**A0A287Q7M1 (Malate dehydrogenase), Hordeum vulgare**

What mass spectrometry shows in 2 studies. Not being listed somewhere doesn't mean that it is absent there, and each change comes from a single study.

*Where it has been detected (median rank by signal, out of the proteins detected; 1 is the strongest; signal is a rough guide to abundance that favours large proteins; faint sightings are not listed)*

root | no. 630 of 1900 (1 study)
shoot | no. 690 of 1800 (1 study)
root tip | no. 2600 of 3900 (1 study)